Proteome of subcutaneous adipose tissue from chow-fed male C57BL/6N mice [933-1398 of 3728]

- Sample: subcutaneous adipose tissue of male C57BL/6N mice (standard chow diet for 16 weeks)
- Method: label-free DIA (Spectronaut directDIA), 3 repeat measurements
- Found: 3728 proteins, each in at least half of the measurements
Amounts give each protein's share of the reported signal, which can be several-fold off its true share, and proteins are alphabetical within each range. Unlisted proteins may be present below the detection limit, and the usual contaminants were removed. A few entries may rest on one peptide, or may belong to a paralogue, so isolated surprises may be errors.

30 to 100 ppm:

| gene name | protein |
| --- | --- |
| Aars1 | Alanine--tRNA ligase, cytoplasmic |
| Abcd2 | ATP-binding cassette sub-family D member 2 |
| Acot13 | Acyl-coenzyme A thioesterase 13 |
| Acox1 | Peroxisomal acyl-coenzyme A oxidase 1 |
| Acp6 | Lysophosphatidic acid phosphatase type 6 |
| Actr1a | Alpha-centractin |
| Actr2 | Actin-related protein 2 |
| Add1 | Alpha-adducin |
| Adissp | Adipose-secreted signaling protein |
| Adprs | ADP-ribosylhydrolase ARH3 |
| Aebp1 | Adipocyte enhancer-binding protein 1 |
| Afdn | Afadin |
| Agt | Angiotensinogen |
| Ahcyl2 | Putative adenosylhomocysteinase 3 |
| Ahsa1 | Activator of 90 kDa heat shock protein ATPase homolog 1 |
| Aifm1 | Apoptosis-inducing factor 1, mitochondrial |
| Akap12 | A-kinase anchor protein 12 |
| Akr1b7 | Aldo-keto reductase family 1 member B7 |
| Akr1c13 | Aldo-keto reductase family 1 member C13 |
| Akr1c18 | Aldo-keto reductase family 1 member C18 |
| Akr1e2 | 1,5-anhydro-D-fructose reductase |
| Akr7a2 | Aflatoxin B1 aldehyde reductase member 2 |
| Alad | Delta-aminolevulinic acid dehydratase |
| Aldh3b2 | Aldehyde dehydrogenase family 3 member B2 |
| Aldoc | Fructose-bisphosphate aldolase C |
| Amdhd2 | N-acetylglucosamine-6-phosphate deacetylase |
| Ap2a1 | AP-2 complex subunit alpha-1 |
| Ap2a2 | AP-2 complex subunit alpha-2 |
| Ap2b1 | AP-2 complex subunit beta |
| Ap2m1 | AP-2 complex subunit mu |
| Ap2s1 | AP-2 complex subunit sigma |
| Apip | Methylthioribulose-1-phosphate dehydratase |
| Apoa4 | Apolipoprotein A-IV |
| Apoe | Apolipoprotein E |
| Arg1 | Arginase-1 |
| Arhgap1 | Rho GTPase-activating protein 1 |
| Arl3 | ADP-ribosylation factor-like protein 3 |
| Arpc1b | Actin-related protein 2/3 complex subunit 1B |
| Arpin | Arpin |
| Arsa | Arylsulfatase A |
| Arsb | Arylsulfatase B |
| As3mt | Arsenite methyltransferase |
| Asl | Argininosuccinate lyase |
| Asrgl1 | Isoaspartyl peptidase/L-asparaginase |
| Atl3 | Atlastin-3 |
| Atp1b3 | Sodium/potassium-transporting ATPase subunit beta-3 |
| Atp5f1d | ATP synthase F(1) complex subunit delta, mitochondrial |
| Atp5f1e | ATP synthase F(1) complex subunit epsilon, mitochondrial |
| Atp5mg | ATP synthase F(0) complex subunit g, mitochondrial |
| Atp5pb | ATP synthase peripheral stalk subunit b, mitochondrial |
| Atp6v0d1 | V-type proton ATPase subunit d 1 |
| Atp6v1g1 | V-type proton ATPase subunit G 1 |
| Auh | Methylglutaconyl-CoA hydratase, mitochondrial |
| Bag3 | BAG family molecular chaperone regulator 3 |
| Bckdhb | 2-oxoisovalerate dehydrogenase subunit beta, mitochondrial |
| Blvra | Biliverdin reductase A |
| Brca2 | Breast cancer type 2 susceptibility protein homolog |
| Btd | Biotinidase |
| Btf3l4 | Transcription factor BTF3 homolog 4 |
| C4b | Complement C4-B |
| Canx | Calnexin |
| Cap1 | Adenylyl cyclase-associated protein 1 |
| Capn1 | Calpain-1 catalytic subunit |
| Capns1 | Calpain small subunit 1 |
| Cav2 | Caveolin-2 |
| Cbx3 | Chromobox protein homolog 3 |
| Ccs | Copper chaperone for superoxide dismutase |
| Cct4 | T-complex protein 1 subunit delta |
| Cct7 | T-complex protein 1 subunit eta |
| Cd34 | Hematopoietic progenitor cell antigen CD34 |
| Cd5l | CD5 antigen-like |
| Cdc42 | Cell division control protein 42 homolog |
| Celf2 | CUGBP Elav-like family member 2 |
| Ces1 | Liver carboxylesterase 1 |
| Ces2e | Pyrethroid hydrolase Ces2e |
| Chmp2a | Charged multivesicular body protein 2a |
| Chmp5 | Charged multivesicular body protein 5 |
| Clec3b | Tetranectin |
| Clu | Clusterin |
| Cmc2 | COX assembly mitochondrial protein 2 homolog |
| Cmpk1 | UMP-CMP kinase |
| Cnn3 | Calponin-3 |
| Col4a3 | Collagen alpha-3(IV) chain |
| Commd2 | COMM domain-containing protein 2 |
| Copa | Coatomer subunit alpha |
| Copg1 | Coatomer subunit gamma-1 |
| Cops3 | COP9 signalosome complex subunit 3 |
| Coro7 | Coronin-7 |
| Cox7a2 | Cytochrome c oxidase subunit 7A2, mitochondrial |
| Cox7c | Cytochrome c oxidase subunit 7C, mitochondrial |
| Cpsf6 | Cleavage and polyadenylation specificity factor subunit 6 |
| Crip2 | Cysteine-rich protein 2 |
| Crk | Adapter molecule crk |
| Cryab | Alpha-crystallin B chain |
| Cryl1 | Lambda-crystallin homolog |
| Cryzl1 | Quinone oxidoreductase-like protein 1 |
| Cse1l | Exportin-2 |
| Csnk2a1 | Casein kinase II subunit alpha |
| Ctsh | Pro-cathepsin H |
| Ctsz | Cathepsin Z |
| Cutc | Copper homeostasis protein cutC homolog |
| Cyb5r3 | NADH-cytochrome b5 reductase 3 |
| Cygb | Cytoglobin |
| D3Ertd751e | UPF0462 protein C4orf33 homolog |
| Dbnl | Drebrin-like protein |
| Dcaf8 | DDB1- and CUL4-associated factor 8 |
| Dctn1 | Dynactin subunit 1 |
| Dctn2 | Dynactin subunit 2 |
| Ddah2 | Putative hydrolase DDAH2 |
| Dglucy | D-glutamate cyclase, mitochondrial |
| Dhrs11 | Dehydrogenase/reductase SDR family member 11 |
| Dhrs4 | Dehydrogenase/reductase SDR family member 4 |
| Dnajc8 | DnaJ homolog subfamily C member 8 |
| Dnpep | Aspartyl aminopeptidase |
| Dpp4 | Dipeptidyl peptidase 4 |
| Drap1 | Dr1-associated corepressor |
| Dusp3 | Dual specificity protein phosphatase 3 |
| Dync1li2 | Cytoplasmic dynein 1 light intermediate chain 2 |
| Dynll1 | Dynein light chain 1, cytoplasmic |
| Echdc1 | Ethylmalonyl-CoA decarboxylase |
| Echdc3 | Enoyl-CoA hydratase domain-containing protein 3, mitochondrial |
| Edf1 | Endothelial differentiation-related factor 1 |
| Eef1b | Elongation factor 1-beta |
| Efemp1 | EGF-containing fibulin-like extracellular matrix protein 1 |
| Efhd2 | EF-hand domain-containing protein D2 |
| Ehd3 | EH domain-containing protein 3 |
| Ehhadh | Peroxisomal bifunctional enzyme |
| Eif2a | Eukaryotic translation initiation factor 2A |
| Eif3c | Eukaryotic translation initiation factor 3 subunit C |
| Eif3f | Eukaryotic translation initiation factor 3 subunit F |
| Eif3g | Eukaryotic translation initiation factor 3 subunit G |
| Eif3i | Eukaryotic translation initiation factor 3 subunit I |
| Eif3j1 | Eukaryotic translation initiation factor 3 subunit J-A |
| Eif4a1 | Eukaryotic initiation factor 4A-I |
| Eif5 | Eukaryotic translation initiation factor 5 |
| Eps15 | Epidermal growth factor receptor substrate 15 |
| Erlin2 | Erlin-2 |
| Ewsr1 | RNA-binding protein EWS |
| F10 | Coagulation factor X |
| F12 | Coagulation factor XII |
| Fahd2a | Oxaloacetate tautomerase Fahd2a, mitochondrial |
| Fbp1 | Fructose-1,6-bisphosphatase 1 |
| Fdxr | NADPH:adrenodoxin oxidoreductase, mitochondrial |
| Fech | Ferrochelatase, mitochondrial |
| Fhl3 | Four and a half LIM domains protein 3 |
| Fkbp5 | Peptidyl-prolyl cis-trans isomerase FKBP5 |
| Fkbp9 | Peptidyl-prolyl cis-trans isomerase FKBP9 |
| Flot1 | Flotillin-1 |
| Flot2 | Flotillin-2 |
| Fxr2 | RNA-binding protein FXR2 |
| Fxyd1 | Phospholemman |
| Gabarapl2 | Gamma-aminobutyric acid receptor-associated protein-like 2 |
| Gale | UDP-glucose 4-epimerase |
| Gbe1 | 1,4-alpha-glucan-branching enzyme |
| Gbp5 | Guanylate-binding protein 5 |
| Gcdh | Glutaryl-CoA dehydrogenase, mitochondrial |
| Gclm | Glutamate--cysteine ligase regulatory subunit |
| Gfpt2 | Glutamine--fructose-6-phosphate aminotransferase [isomerizing] 2 |
| Gfus | GDP-L-fucose synthase |
| Glrx3 | Glutaredoxin-3 |
| Gmpr2 | GMP reductase 2 |
| Gna11 | Guanine nucleotide-binding protein subunit alpha-11 |
| Gnai3 | Guanine nucleotide-binding protein G(i) subunit alpha-3 |
| Gnaq | Guanine nucleotide-binding protein G(q) subunit alpha |
| Gng12 | Guanine nucleotide-binding protein G(I)/G(S)/G(O) subunit gamma-12 |
| Gpd2 | Glycerol-3-phosphate dehydrogenase, mitochondrial |
| Gpx4 | Phospholipid hydroperoxide glutathione peroxidase GPX4 |
| Grb2 | Growth factor receptor-bound protein 2 |
| Grpel1 | GrpE protein homolog 1, mitochondrial |
| Gsr | Glutathione reductase, mitochondrial |
| Gss | Glutathione synthetase |
| Gsta4 | Glutathione S-transferase A4 |
| Gstt1 | Glutathione S-transferase theta-1 |
| H1-0 | Histone H1.0 |
| H2ac21 | Histone H2A type 2-B |
| H6pd | GDH/6PGL endoplasmic bifunctional protein |
| Haao | 3-hydroxyanthranilate 3,4-dioxygenase |
| Hacl1 | 2-hydroxyacyl-CoA lyase 1 |
| Hcls1 | Hematopoietic lineage cell-specific protein |
| Hdgf | Hepatoma-derived growth factor |
| Hdgfl3 | Hepatoma-derived growth factor-related protein 3 |
| Hdlbp | Vigilin |
| Hexb | Beta-hexosaminidase subunit beta |
| Hgs | Hepatocyte growth factor-regulated tyrosine kinase substrate |
| Hint2 | Adenosine 5'-monophosphoramidase HINT2 |
| Hk1 | Hexokinase-1 |
| Hnrnpm | Heterogeneous nuclear ribonucleoprotein M |
| Hook3 | Protein Hook homolog 3 |
| Hsdl2 | Hydroxysteroid dehydrogenase-like protein 2 |
| Hspa12b | Heat shock 70 kDa protein 12B |
| Hspa4l | Heat shock 70 kDa protein 4L |
| Htatip2 | Protein HTATIP2 |
| Hyou1 | Hypoxia up-regulated protein 1 |
| Iah1 | Isoamyl acetate-hydrolyzing esterase 1 homolog |
| Isoc1 | Isochorismatase domain-containing protein 1 |
| Isyna1 | Inositol-3-phosphate synthase 1 |
| Itga6 | Integrin alpha-6 |
| Jph1 | Junctophilin-1 |
| Kank2 | KN motif and ankyrin repeat domain-containing protein 2 |
| Kank3 | KN motif and ankyrin repeat domain-containing protein 3 |
| Kif5b | Kinesin-1 heavy chain |
| Klk1b26 | Kallikrein 1-related peptidase b26 |
| Lactb2 | Endoribonuclease LACTB2 |
| Lama5 | Laminin subunit alpha-5 |
| Lamp1 | Lysosome-associated membrane glycoprotein 1 |
| Lims1 | LIM and senescent cell antigen-like-containing domain protein 1 |
| Lims2 | LIM and senescent cell antigen-like-containing domain protein 2 |
| Lman2 | Vesicular integral-membrane protein VIP36 |
| Lonp1 | Lon protease homolog, mitochondrial |
| Lyz2 | Lysozyme C-2 |
| M6pr | Cation-dependent mannose-6-phosphate receptor |
| Macrod1 | ADP-ribose glycohydrolase MACROD1 |
| Manf | Mesencephalic astrocyte-derived neurotrophic factor |
| Map2k1 | Dual specificity mitogen-activated protein kinase kinase 1 |
| Map4 | Microtubule-associated protein 4 |
| Mapre1 | Microtubule-associated protein RP/EB family member 1 |
| Marcks | Myristoylated alanine-rich C-kinase substrate |
| Masp2 | Mannan-binding lectin serine protease 2 |
| Mat2a | S-adenosylmethionine synthase isoform type-2 |
| Mb | Myoglobin |
| Mcat | Malonyl-CoA-acyl carrier protein transacylase, mitochondrial |
| Mesd | LRP chaperone MESD |
| Mfap2 | Microfibrillar-associated protein 2 |
| Mfap5 | Microfibrillar-associated protein 5 |
| Mpp1 | 55 kDa erythrocyte membrane protein |
| Mpst | 3-mercaptopyruvate sulfurtransferase |
| Mrc2 | C-type mannose receptor 2 |
| Mri1 | Methylthioribose-1-phosphate isomerase |
| Mup2 | Major urinary protein 2 |
| Mybph | Myosin-binding protein H |
| Myg1 | MYG1 exonuclease |
| Myl6b | Myosin light chain 6B |
| Myl9 | Myosin regulatory light polypeptide 9 |
| Mylk | Myosin light chain kinase, smooth muscle |
| Myo7b | Unconventional myosin-VIIb |
| Naga | Alpha-N-acetylgalactosaminidase |
| Nans | N-acetylneuraminate-9-phosphate synthase |
| Nars1 | Asparagine--tRNA ligase, cytoplasmic |
| Ndrg1 | Protein NDRG1 |
| Ndufa13 | NADH dehydrogenase [ubiquinone] 1 alpha subcomplex subunit 13 |
| Ndufa6 | NADH dehydrogenase [ubiquinone] 1 alpha subcomplex subunit 6 |
| Ndufa8 | NADH dehydrogenase [ubiquinone] 1 alpha subcomplex subunit 8 |
| Ndufb5 | NADH dehydrogenase [ubiquinone] 1 beta subcomplex subunit 5, mitochondrial |
| Ndufc2 | NADH dehydrogenase [ubiquinone] 1 subunit C2 |
| Ndufs8 | NADH dehydrogenase [ubiquinone] iron-sulfur protein 8, mitochondrial |
| Ndufv2 | NADH dehydrogenase [ubiquinone] flavoprotein 2, mitochondrial |
| Nedd4 | E3 ubiquitin-protein ligase NEDD4 |
| Nedd4l | E3 ubiquitin-protein ligase NEDD4-like |
| Nfs1 | Cysteine desulfurase |
| Nherf2 | Na(+)/H(+) exchange regulatory cofactor NHE-RF2 |
| Niban1 | Protein Niban 1 |
| Nif3l1 | NIF3-like protein 1 |
| Nipsnap2 | Protein NipSnap homolog 2 |
| Nit1 | Deaminated glutathione amidase |
| Nit2 | Omega-amidase NIT2 |
| Nmi | N-myc-interactor |
| Nnmt | Nicotinamide N-methyltransferase |
| Nono | Non-POU domain-containing octamer-binding protein |
| Npc2 | NPC intracellular cholesterol transporter 2 |
| Npepl1 | Probable aminopeptidase NPEPL1 |
| Npepps | Puromycin-sensitive aminopeptidase |
| Npm1 | Nucleophosmin |
| Npr3 | Atrial natriuretic peptide receptor 3 |
| Nqo2 | Ribosyldihydronicotinamide dehydrogenase [quinone] |
| Nt5c | 5'(3')-deoxyribonucleotidase, cytosolic type |
| Nudc | Nuclear migration protein nudC |
| Nudt10 | Diphosphoinositol polyphosphate phosphohydrolase 3-alpha |
| Nudt13 | NAD(P)H pyrophosphatase NUDT13, mitochondrial |
| Nutf2 | Nuclear transport factor 2 |
| Ostf1 | Osteoclast-stimulating factor 1 |
| Oxsr1 | Serine/threonine-protein kinase OSR1 |
| P01644 | Ig kappa chain V-V region HP R16.7 |
| P01660 | Ig kappa chain V-III region PC 3741/TEPC 111 |
| P01878 | Ig alpha chain C region |
| P03976 | Ig kappa chain V-II region 17S29.1 |
| P18524 | Ig heavy chain V region RF |
| P18528 | Ig heavy chain V region 6.96 |
| P84750 | Ig kappa chain V region Mem5 |
| Pa2g4 | Proliferation-associated protein 2G4 |
| Pafah1b2 | Platelet-activating factor acetylhydrolase IB subunit alpha2 |
| Pak2 | Serine/threonine-protein kinase PAK 2 |
| Palld | Palladin |
| Palmd | Palmdelphin |
| Papln | Papilin |
| Pbld2 | Phenazine biosynthesis-like domain-containing protein 2 |
| Pcna | Proliferating cell nuclear antigen |
| Pcolce | Procollagen C-endopeptidase enhancer 1 |
| Pdap1 | 28 kDa heat- and acid-stable phosphoprotein |
| Pdk4 | [Pyruvate dehydrogenase (acetyl-transferring)] kinase isozyme 4, mitochondrial |
| Pdpr | Pyruvate dehydrogenase phosphatase regulatory subunit, mitochondrial |
| Pfkl | ATP-dependent 6-phosphofructokinase, liver type |
| Pgghg | Protein-glucosylgalactosylhydroxylysine glucosidase |
| Pgm2 | Phosphopentomutase |
| Pgrmc1 | Membrane-associated progesterone receptor component 1 |
| Pgrmc2 | Membrane-associated progesterone receptor component 2 |
| Phka1 | Phosphorylase b kinase regulatory subunit alpha, skeletal muscle isoform |
| Pin1 | Peptidyl-prolyl cis-trans isomerase NIMA-interacting 1 |
| Plcd1 | 1-phosphatidylinositol 4,5-bisphosphate phosphodiesterase delta-1 |
| Pld4 | 5'-3' exonuclease PLD4 |
| Plpp3 | Phospholipid phosphatase 3 |
| Plxdc2 | Plexin domain-containing protein 2 |
| Podn | Podocan |
| Pon1 | Serum paraoxonase/arylesterase 1 |
| Postn | Periostin |
| Ppl | Periplakin |
| Ppp1cb | Serine/threonine-protein phosphatase PP1-beta catalytic subunit |
| Ppp1r12a | Protein phosphatase 1 regulatory subunit 12A |
| Ppp2ca | Serine/threonine-protein phosphatase 2A catalytic subunit alpha isoform |
| Ppp3ca | Protein phosphatase 3 catalytic subunit alpha |
| Ppp3cb | Serine/threonine-protein phosphatase 2B catalytic subunit beta isoform |
| Pqbp1 | Polyglutamine-binding protein 1 |
| Prg2 | Bone marrow proteoglycan |
| Prps1 | Ribose-phosphate pyrophosphokinase 1 |
| Prr33 | Proline-rich protein 33 |
| Prxl2b | Prostamide/prostaglandin F synthase |
| Psma1 | Proteasome subunit alpha type-1 |
| Psmb2 | Proteasome subunit beta type-2 |
| Psmb9 | Proteasome subunit beta type-9 |
| Psmc1 | 26S proteasome regulatory subunit 4 |
| Psmc5 | 26S proteasome regulatory subunit 8 |
| Psmc6 | 26S proteasome regulatory subunit 10B |
| Psmd11 | 26S proteasome non-ATPase regulatory subunit 11 |
| Psmd13 | 26S proteasome non-ATPase regulatory subunit 13 |
| Psmd14 | 26S proteasome non-ATPase regulatory subunit 14 |
| Psmd2 | 26S proteasome non-ATPase regulatory subunit 2 |
| Psmd5 | 26S proteasome non-ATPase regulatory subunit 5 |
| Psmd8 | 26S proteasome non-ATPase regulatory subunit 8 |
| Psph | Phosphoserine phosphatase |
| Ptbp3 | Polypyrimidine tract-binding protein 3 |
| Pter | N-acetyltaurine hydrolase |
| Ptpn11 | Tyrosine-protein phosphatase non-receptor type 11 |
| Pura | Transcriptional activator protein Pur-alpha |
| Purb | Transcriptional regulator protein Pur-beta |
| Pycr3 | Pyrroline-5-carboxylate reductase 3 |
| Pygl | Glycogen phosphorylase, liver form |
| Qars1 | Glutamine--tRNA ligase |
| Qki | KH domain-containing RNA-binding protein QKI |
| QNG1 | Queuosine 5'-phosphate N-glycosylase/hydrolase |
| Rab10 | Ras-related protein Rab-10 |
| Rab14 | Ras-related protein Rab-14 |
| Rab18 | Ras-related protein Rab-18 |
| Rab1b | Ras-related protein Rab-1B |
| Rab6a | Ras-related protein Rab-6A |
| Rabggta | Geranylgeranyl transferase type-2 subunit alpha |
| Rad23b | UV excision repair protein RAD23 homolog B |
| Ran | GTP-binding nuclear protein Ran |
| Ranbp1 | Ran-specific GTPase-activating protein |
| Rap2b | Ras-related protein Rap-2b |
| Rbm14 | RNA-binding protein 14 |
| Rbm8a | RNA-binding protein 8A |
| Rbx1 | E3 ubiquitin-protein ligase RBX1 |
| Rela | Transcription factor p65 |
| Renbp | N-acylglucosamine 2-epimerase |
| Rnpep | Aminopeptidase B |
| Rpl10a | Large ribosomal subunit protein uL1 |
| Rpl11 | Large ribosomal subunit protein uL5 |
| Rpl15 | Large ribosomal subunit protein eL15 |
| Rpl18 | Large ribosomal subunit protein eL18 |
| Rpl19 | Large ribosomal subunit protein eL19 |
| Rpl27 | Large ribosomal subunit protein eL27 |
| Rpl27a | Large ribosomal subunit protein uL15 |
| Rpl3 | Large ribosomal subunit protein uL3 |
| Rpl32 | Large ribosomal subunit protein eL32 |
| Rpl35a | Large ribosomal subunit protein eL33 |
| Rpl4 | Large ribosomal subunit protein uL4 |
| Rpl6 | Large ribosomal subunit protein eL6 |
| Rpl8 | Large ribosomal subunit protein uL2 |
| Rps13 | Small ribosomal subunit protein uS15 |
| Rps15a | Small ribosomal subunit protein uS8 |
| Rps16 | Small ribosomal subunit protein uS9 |
| Rps20 | Small ribosomal subunit protein uS10 |
| Rps23 | Small ribosomal subunit protein uS12 |
| Rps27 | Small ribosomal subunit protein eS27 |
| Rps5 | Small ribosomal subunit protein uS7 |
| Rps6 | Small ribosomal subunit protein eS6 |
| Rps6ka3 | Ribosomal protein S6 kinase alpha-3 |
| Rras | Ras-related protein R-Ras |
| Ruvbl1 | RuvB-like 1 |
| S100a4 | Protein S100-A4 |
| Sacm1l | Phosphatidylinositol-3-phosphatase SAC1 |
| Samm50 | Sorting and assembly machinery component 50 homolog |
| Sbspon | Somatomedin-B and thrombospondin type-1 domain-containing protein |
| Sec13 | Protein SEC13 homolog |
| Sec23a | Protein transport protein Sec23A |
| Sephs2 | Selenide, water dikinase 2 |
| Septin11 | Septin-11 |
| Septin9 | Septin-9 |
| Serpina3n | Serine protease inhibitor A3N |
| Serpinb1a | Leukocyte elastase inhibitor A |
| Serping1 | Plasma protease C1 inhibitor |
| Sf3b2 | Splicing factor 3B subunit 2 |
| Sgce | Epsilon-sarcoglycan |
| Sh3bgrl | Adapter Sh3bgrl |
| Sh3gl1 | Endophilin-A2 |
| Sh3glb2 | Endophilin-B2 |
| Skic8 | Superkiller complex protein 8 |
| Slc22a3 | Solute carrier family 22 member 3 |
| Slc25a10 | Mitochondrial dicarboxylate carrier |
| Slc25a11 | Mitochondrial 2-oxoglutarate/malate carrier protein |
| Slc25a12 | Electrogenic aspartate/glutamate antiporter SLC25A12, mitochondrial |
| Snrnp70 | U1 small nuclear ribonucleoprotein 70 kDa |
| Snrpa | U1 small nuclear ribonucleoprotein A |
| Snrpd2 | Small nuclear ribonucleoprotein Sm D2 |
| Snta1 | Alpha-1-syntrophin |
| Sntb2 | Beta-2-syntrophin |
| Snu13 | NHP2-like protein 1 |
| Snx12 | Sorting nexin-12 |
| Snx5 | Sorting nexin-5 |
| Sod3 | Extracellular superoxide dismutase [Cu-Zn] |
| Sorbs2 | Sorbin and SH3 domain-containing protein 2 |
| Sort1 | Sortilin |
| Sqor | Sulfide:quinone oxidoreductase, mitochondrial |
| Srrt | Serrate RNA effector molecule homolog |
| Srsf4 | Serine/arginine-rich splicing factor 4 |
| Srsf5 | Serine/arginine-rich splicing factor 5 |
| Srsf6 | Serine/arginine-rich splicing factor 6 |
| Srsf7 | Serine/arginine-rich splicing factor 7 |
| Steap3 | Metalloreductase STEAP3 |
| Stx12 | Syntaxin-12 |
| Stx7 | Syntaxin-7 |
| Suclg2 | Succinate--CoA ligase [GDP-forming] subunit beta, mitochondrial |
| Supt16h | FACT complex subunit SPT16 |
| Susd2 | Sushi domain-containing protein 2 |
| Syncrip | Heterogeneous nuclear ribonucleoprotein Q |
| Synpo2 | Synaptopodin-2 |
| Taok1 | Serine/threonine-protein kinase TAO1 |
| Tardbp | TAR DNA-binding protein 43 |
| Tbcc | Tubulin-specific chaperone C |
| Thop1 | Thimet oligopeptidase |
| Tmem205 | Transmembrane protein 205 |
| Tmem30a | Cell cycle control protein 50A |
| Tmod4 | Tropomodulin-4 |
| Tnks1bp1 | 182 kDa tankyrase-1-binding protein |
| Tollip | Toll-interacting protein |
| Tppp3 | Tubulin polymerization-promoting protein family member 3 |
| Tpr | Nucleoprotein TPR |
| Tpsb2 | Tryptase beta-2 |
| Trarg1 | Trafficking regulator of GLUT4 1 |
| Trim28 | Transcription intermediary factor 1-beta |
| Trip10 | Cdc42-interacting protein 4 |
| Ttc38 | Tetratricopeptide repeat protein 38 |
| Tubb3 | Tubulin beta-3 chain |
| Twf2 | Twinfilin-2 |
| Txndc5 | Thioredoxin domain-containing protein 5 |
| Txnrd2 | Thioredoxin reductase 2, mitochondrial |
| Uba3 | NEDD8-activating enzyme E1 catalytic subunit |
| Ube2i | SUMO-conjugating enzyme UBC9 |
| Ube2m | NEDD8-conjugating enzyme Ubc12 |
| Ubr4 | E3 ubiquitin-protein ligase UBR4 |
| Uggt1 | UDP-glucose:glycoprotein glucosyltransferase 1 |
| Umps | Uridine 5'-monophosphate synthase |
| Uso1 | General vesicular transport factor p115 |
| Vamp3 | Vesicle-associated membrane protein 3 |
| Vasp | Vasodilator-stimulated phosphoprotein |
| Vnn1 | Pantetheinase |
| Vta1 | Vacuolar protein sorting-associated protein VTA1 homolog |
| Vwa5a | von Willebrand factor A domain-containing protein 5A |
| Wars1 | Tryptophan--tRNA ligase, cytoplasmic |
| Wasf2 | Actin-binding protein WASF2 |
| Xpnpep2 | Xaa-Pro aminopeptidase 2 |
| Yars1 | Tyrosine--tRNA ligase, cytoplasmic |
| Ybx1 | Y-box-binding protein 1 |
| Ybx3 | Y-box-binding protein 3 |
| Ywhaq | 14-3-3 protein theta |
| Zyx | Zyxin |
| Zzef1 | Zinc finger ZZ-type and EF-hand domain-containing protein 1 |